== Arabidopsis thaliana MAJ23.90 – AT5g10730/MAJ23_90 [Q93VH5] ==

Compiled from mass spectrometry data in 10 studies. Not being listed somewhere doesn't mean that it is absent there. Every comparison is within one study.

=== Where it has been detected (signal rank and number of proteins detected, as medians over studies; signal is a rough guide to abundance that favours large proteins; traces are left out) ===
* seed	rank 560 of 4600 (2 studies, 290 to 830)
* whole plant	rank 2900 of 10000 (1 study)
* mature pollen	rank 2100 of 3700 (1 study)
* seedling	rank 2200 of 3400 (4 studies, 1600 to 2900)

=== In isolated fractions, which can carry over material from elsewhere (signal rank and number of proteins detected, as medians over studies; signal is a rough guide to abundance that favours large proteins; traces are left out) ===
* seed, polysomes	rank 260 of 5300 (1 study)
* seed, monosomes	rank 580 of 6300 (1 study)
* cell suspension culture, soluble fraction	rank 1400 of 6000 (1 study)

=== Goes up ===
* imbibed (48 h) vs after-ripened seeds, monosomal fraction [seeds of Arabidopsis thaliana accession Cvi-0]: 2.7-fold (n=3)

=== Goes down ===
* 72 h vs 48 h after imbibition [seeds of Arabidopsis thaliana Col-0]: 2.7-fold (n=3)